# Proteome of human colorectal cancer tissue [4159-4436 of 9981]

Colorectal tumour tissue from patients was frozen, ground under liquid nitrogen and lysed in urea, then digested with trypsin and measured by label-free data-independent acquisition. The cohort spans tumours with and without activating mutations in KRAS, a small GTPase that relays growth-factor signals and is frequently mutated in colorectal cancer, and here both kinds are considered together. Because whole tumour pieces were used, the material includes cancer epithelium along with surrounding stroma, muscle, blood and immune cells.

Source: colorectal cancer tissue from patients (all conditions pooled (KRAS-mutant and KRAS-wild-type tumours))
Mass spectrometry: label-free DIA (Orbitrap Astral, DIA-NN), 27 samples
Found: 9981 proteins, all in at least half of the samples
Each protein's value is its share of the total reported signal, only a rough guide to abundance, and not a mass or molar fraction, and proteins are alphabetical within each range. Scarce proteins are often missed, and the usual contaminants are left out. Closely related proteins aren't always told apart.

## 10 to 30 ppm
A1CF – APOBEC1 complementation factor
AATF – Protein AATF
ABR – Active breakpoint cluster region-related protein
ACOX3 – Peroxisomal acyl-coenzyme A oxidase 3
AFTPH – Aftiphilin
AGO3 – Protein argonaute-3
AIFM2 – Ferroptosis suppressor protein 1
AKT2 – RAC-beta serine/threonine-protein kinase
ALDH3A1 – Aldehyde dehydrogenase, dimeric NADP-preferring
ANK3 – Ankyrin-3
ANKS4B – Ankyrin repeat and SAM domain-containing protein 4B
ANO10 – Anoctamin-10
ANTXR2 – Anthrax toxin receptor
APOL1 – Apolipoprotein L1
ARFGEF2 – Brefeldin A-inhibited guanine nucleotide-exchange protein 2
ARHGAP25 – Rho GTPase-activating protein 25
ARID1A – AT-rich interactive domain-containing protein 1A
ARL6IP6 – ADP-ribosylation factor-like protein 6-interacting protein 6
ARMCX3 – Armadillo repeat-containing X-linked protein 3
ARSB – Arylsulfatase B
ATG4B – Cysteine protease ATG4B
ATXN2 – Ataxin-2
B3GALT5 – Beta-1,3-galactosyltransferase 5
BCL2L14 – Apoptosis facilitator Bcl-2-like protein 14
BMS1 – Ribosome biogenesis protein BMS1 homolog
BRD2 – Bromodomain-containing protein 2
BSPRY – B box and SPRY domain-containing protein
BST1 – ADP-ribosyl cyclase/cyclic ADP-ribose hydrolase 2
C9orf78 – Splicing factor C9orf78
CACNA2D1 – Voltage-dependent calcium channel subunit alpha-2/delta-1
CARD16 – Caspase recruitment domain-containing protein 16
CCDC178 – Coiled-coil domain-containing protein 178
CCNK – Cyclin-K
CCZ1B/CCZ1 – Vacuolar fusion protein CCZ1 homolog B
CD248 – Endosialin
CDC123 – Translation initiation factor eIF2 assembly protein
CDC16 – Cell division cycle protein 16 homolog
CDC23 – Cell division cycle protein 23 homolog
CDK5 – Cyclin-dependent kinase 5
CFAP57 – Cilia- and flagella-associated protein 57
CHAF1A – Chromatin assembly factor 1 subunit A
CHST5 – Carbohydrate sulfotransferase 5
CHTOP – Chromatin target of PRMT1 protein
CIAO2B – Cytosolic iron-sulfur assembly component 2B
CLIC5 – Chloride intracellular channel protein 5
CLIC6 – Chloride intracellular channel protein 6
CLN5 – Bis(monoacylglycero)phosphate synthase CLN5
COG8 – Conserved oligomeric Golgi complex subunit 8
COL21A1 – Collagen alpha-1(XXI) chain
COMMD8 – COMM domain-containing protein 8
COPS7B – COP9 signalosome complex subunit 7b
COX15 – Heme A synthase COX15
COX19 – Cytochrome c oxidase assembly protein COX19
CPE – Carboxypeptidase E
CPNE2 – Copine-2
CRNKL1 – Crooked neck-like protein 1
CRYZL1 – Quinone oxidoreductase-like protein 1
CUTC – Copper homeostasis protein cutC homolog
DDX41 – Probable ATP-dependent RNA helicase DDX41
DGAT1 – Diacylglycerol O-acyltransferase 1
DHRS7B – Dehydrogenase/reductase SDR family member 7B
DMAC2L – ATP synthase subunit s, mitochondrial
DNAJB6 – DnaJ homolog subfamily B member 6
DNAJC1 – DnaJ homolog subfamily C member 1
DNTTIP2 – Deoxynucleotidyltransferase terminal-interacting protein 2
DOP1B – Protein DOP1B
DPM3 – Dolichol-phosphate mannosyltransferase subunit 3
DPYSL4 – Dihydropyrimidinase-related protein 4
DRAP1 – Dr1-associated corepressor
DYSF – Dysferlin
EIF2D – Eukaryotic translation initiation factor 2D
ELF1 – ETS-related transcription factor Elf-1
ELP3 – Elongator complex protein 3
EPHB3 – Ephrin type-B receptor 3
EPHB4 – Ephrin type-B receptor 4
ERAP2 – Endoplasmic reticulum aminopeptidase 2
ESRP2 – Epithelial splicing regulatory protein 2
ETV6 – Transcription factor ETV6
EVI2B – Protein EVI2B
EXOSC1 – Exosome complex component CSL4
FAAH – Fatty-acid amide hydrolase 1
FAM83H – Protein FAM83H
FAM91A1 – Protein FAM91A1
FAT2 – Protocadherin Fat 2
FECH – Ferrochelatase, mitochondrial
FKBP7 – Peptidyl-prolyl cis-trans isomerase FKBP7
FNDC3B – Fibronectin type III domain-containing protein 3B
FNTB – Protein farnesyltransferase subunit beta
FOLR2 – Folate receptor beta
FRG1 – Protein FRG1
FTO – Alpha-ketoglutarate-dependent dioxygenase FTO
GATAD2B – Transcriptional repressor p66-beta
GBP4 – Guanylate-binding protein 4
GDA – Guanine deaminase
GLIPR1 – Glioma pathogenesis-related protein 1
GMIP – GEM-interacting protein
GNAO1 – Guanine nucleotide-binding protein G(o) subunit alpha
GOLGA7 – Golgin subfamily A member 7
GORASP1 – Golgi reassembly-stacking protein 1
GPR107 – Protein GPR107
GPRC5A – Retinoic acid-induced protein 3
GPT – Alanine aminotransferase 1
GRAMD1A – Protein Aster-A
GREM1 – Gremlin-1
GSK3A – Glycogen synthase kinase-3 alpha
GYS1 – Glycogen [starch] synthase, muscle
HAUS3 – HAUS augmin-like complex subunit 3
HMGN3 – High mobility group nucleosome-binding domain-containing protein 3
HS2ST1 – Heparan sulfate 2-O-sulfotransferase 1
HSPB7 – Heat shock protein beta-7
HTRA1 – Serine protease HTRA1
IER3IP1 – Immediate early response 3-interacting protein 1
IFIT3 – Interferon-induced protein with tetratricopeptide repeats 3
IGKV1-27 – Immunoglobulin kappa variable 1-27
ITPR1 – Inositol 1,4,5-trisphosphate-gated calcium channel ITPR1
KDM4A – Lysine-specific demethylase 4A
KLK1 – Kallikrein-1
LARP4B – La-related protein 4B
LARP7 – La-related protein 7
LCLAT1 – Lysocardiolipin acyltransferase 1
LCMT1 – Leucine carboxyl methyltransferase 1
LDB3 – LIM domain binding 3
LIG3 – DNA ligase 3
LSAMP – Limbic system-associated membrane protein
LYAR – Cell growth-regulating nucleolar protein
LYPD8 – Ly6/PLAUR domain-containing protein 8
LZTFL1 – Leucine zipper transcription factor-like protein 1
LZTR1 – Leucine-zipper-like transcriptional regulator 1
MAN1B1 – Endoplasmic reticulum mannosyl-oligosaccharide 1,2-alpha-mannosidase
MAP1LC3B2/MAP1LC3B – Microtubule-associated protein 1 light chain 3 beta 2
MAP2K6 – Dual specificity mitogen-activated protein kinase kinase 6
MAPRE3 – Microtubule-associated protein RP/EB family member 3
MDK – Midkine
MDP1 – Magnesium-dependent phosphatase 1
MEAK7 – MTOR-associated protein MEAK7
METTL14 – N(6)-adenosine-methyltransferase non-catalytic subunit METTL14
METTL26 – Methyltransferase-like 26
METTL3 – N(6)-adenosine-methyltransferase catalytic subunit METTL3
MFAP1 – Microfibrillar-associated protein 1
MICU1 – Calcium uptake protein 1, mitochondrial
MLYCD – Malonyl-CoA decarboxylase, mitochondrial
MOB2 – MOB kinase activator 2
MPRIP – Myosin phosphatase Rho-interacting protein
MRPL28 – Large ribosomal subunit protein bL28m
MRPL54 – Large ribosomal subunit protein mL54
MRPS18B – Small ribosomal subunit protein mS40
MTA1 – Metastasis-associated protein MTA1
MTOR – Serine/threonine-protein kinase mTOR
MYO5C – Unconventional myosin-Vc
MYO7A – Unconventional myosin-VIIa
NACC1 – Nucleus accumbens-associated protein 1
NAT1 – Arylamine N-acetyltransferase 1
NECTIN1 – Nectin-1
NEDD4L – E3 ubiquitin-protein ligase NEDD4-like
NELFA – Negative elongation factor A
NFKB2 – Nuclear factor NF-kappa-B p100 subunit
NHLRC3 – NHL repeat-containing protein 3
NOB1 – RNA-binding protein NOB1
NUB1 – NEDD8 ultimate buster 1
NUBP1 – Cytosolic Fe-S cluster assembly factor NUBP1
NUP210L – Nuclear pore membrane glycoprotein 210-like
OSBPL9 – Oxysterol-binding protein-related protein 9
PIGK – GPI-anchor transamidase
PIGT – GPI-anchor transamidase component PIGT
PIPOX – Peroxisomal sarcosine oxidase
PKN2 – Serine/threonine-protein kinase N2
PLXNA1 – Plexin-A1
POLD2 – DNA polymerase delta subunit 2
POLR1B – DNA-directed RNA polymerase I subunit RPA2
POLR3A – DNA-directed RNA polymerase III subunit RPC1
PPFIA1 – Liprin-alpha-1
PPIL4 – Peptidyl-prolyl cis-trans isomerase-like 4
PPL – Periplakin
PPOX – Protoporphyrinogen oxidase
PPP1R11 – E3 ubiquitin-protein ligase PPP1R11
PPP1R12B – Protein phosphatase 1 regulatory subunit 12B
PPP2R1B – Serine/threonine-protein phosphatase 2A 65 kDa regulatory subunit A beta isoform
PPP2R5A – Serine/threonine-protein phosphatase 2A 56 kDa regulatory subunit alpha isoform
PTPN2 – Tyrosine-protein phosphatase non-receptor type 2
PTPRA – Receptor-type tyrosine-protein phosphatase alpha
PTPRE – Receptor-type tyrosine-protein phosphatase epsilon
PTPRF – Receptor-type tyrosine-protein phosphatase F
PYY – Peptide YY
RAB22A – Ras-related protein Rab-22A
RABEP2 – Rab GTPase-binding effector protein 2
RBBP5 – Retinoblastoma-binding protein 5
RBCK1 – RanBP-type and C3HC4-type zinc finger-containing protein 1
RBM6 – RNA-binding protein 6
RBMS1 – RNA-binding motif, single-stranded-interacting protein 1
RCSD1 – CapZ-interacting protein
RETN – Resistin
RNASE1 – Ribonuclease pancreatic
RNASEH2B – Ribonuclease H2 subunit B
RNF7 – RING-box protein 2
RPP30 – Ribonuclease P protein subunit p30
RPRD2 – Regulation of nuclear pre-mRNA domain-containing protein 2
RPS6KA5 – Ribosomal protein S6 kinase alpha-5
RPS6KB2 – Ribosomal protein S6 kinase beta-2
RSF1 – Remodeling and spacing factor 1
RTN1 – Reticulon-1
RUSF1 – RUS family member 1
RWDD1 – RWD domain-containing protein 1
SARG – Specifically androgen-regulated gene protein
SASH3 – SAM and SH3 domain-containing protein 3
SBF1 – Myotubularin-related protein 5
SBNO1 – Protein strawberry notch homolog 1
SCLY – Selenocysteine lyase
SDF2 – Stromal cell-derived factor 2
SETD1A – Histone-lysine N-methyltransferase SETD1A
SETD3 – Actin-histidine N-methyltransferase
SETD7 – Histone-lysine N-methyltransferase SETD7
SFT2D3 – Vesicle transport protein SFT2C
SHARPIN – Sharpin
SIRT2 – NAD-dependent protein deacetylase sirtuin-2
SIRT5 – NAD-dependent protein deacylase sirtuin-5, mitochondrial
SLC16A1 – Monocarboxylate transporter 1
SLC27A4 – Long-chain fatty acid transport protein 4
SLC31A1 – High affinity copper uptake protein 1
SLC33A1 – Acetyl-coenzyme A transporter 1
SLC35A2 – UDP-galactose translocator
SLC44A4 – Choline transporter-like protein 4
SMAD4 – Mothers against decapentaplegic homolog 4
SNCA – Alpha-synuclein
SNCG – Gamma-synuclein
SORT1 – Sortilin
SPEG – Striated muscle preferentially expressed protein kinase
SPG7 – Mitochondrial inner membrane m-AAA protease component paraplegin
SPTBN2 – Spectrin beta chain, non-erythrocytic 2
SRBD1 – S1 RNA-binding domain-containing protein 1
STARD5 – StAR-related lipid transfer protein 5
STX6 – Syntaxin-6
STXBP1 – Syntaxin-binding protein 1
SYF2 – Pre-mRNA-splicing factor SYF2
SYVN1 – E3 ubiquitin-protein ligase synoviolin
TAPBPL – Tapasin-related protein
TARS2 – Threonine--tRNA ligase, mitochondrial
TBC1D5 – TBC1 domain family member 5
TBCK – TBC domain-containing protein kinase-like protein
TEP1 – Telomerase protein component 1
THBS4 – Thrombospondin-4
THNSL1 – Threonine synthase-like 1
THUMPD3 – tRNA (guanine(6)-N(2))-methyltransferase THUMP3
TMBIM1 – Protein lifeguard 3
TMEM11 – Transmembrane protein 11, mitochondrial
TMTC3 – Protein O-mannosyl-transferase TMTC3
TOR3A – Torsin-3A
TRAPPC5 – Trafficking protein particle complex subunit 5
TRAPPC8 – Trafficking protein particle complex subunit 8
TRIM3 – Tripartite motif-containing protein 3
TRIM56 – E3 ubiquitin-protein ligase TRIM56
TRIP4 – Activating signal cointegrator 1
TRMT6 – tRNA (adenine(58)-N(1))-methyltransferase non-catalytic subunit TRM6
TSPYL1 – Testis-specific Y-encoded-like protein 1
TSR1 – Pre-rRNA-processing protein TSR1 homolog
TTC4 – Tetratricopeptide repeat protein 4
TTC9C – Tetratricopeptide repeat protein 9C
UBAC2 – Ubiquitin-associated domain-containing protein 2
UBE2C – Ubiquitin-conjugating enzyme E2 C
UBE2G2 – Ubiquitin-conjugating enzyme E2 G2
UBE2H – Ubiquitin-conjugating enzyme E2 H
UBE2J1 – Ubiquitin-conjugating enzyme E2 J1
UBE2O – (E3-independent) E2 ubiquitin-conjugating enzyme
UBE2Q1 – Ubiquitin-conjugating enzyme E2 Q1
UBR1 – E3 ubiquitin-protein ligase UBR1
UBXN7 – UBX domain-containing protein 7
UTP15 – U3 small nucleolar RNA-associated protein 15 homolog
VMP1 – Vacuole membrane protein 1
VPS33A – Vacuolar protein sorting-associated protein 33A
VPS51 – Vacuolar protein sorting-associated protein 51 homolog
VPS8 – Vacuolar protein sorting-associated protein 8 homolog
WDR26 – WD repeat-containing protein 26
WDR36 – WD repeat-containing protein 36
WDR44 – WD repeat-containing protein 44
WDR48 – WD repeat-containing protein 48
WIPF2 – WAS/WASL-interacting protein family member 2
ZC3H11A – Zinc finger CCCH domain-containing protein 11A
ZFYVE19 – Abscission/NoCut checkpoint regulator
ZNF638 – Zinc finger protein 638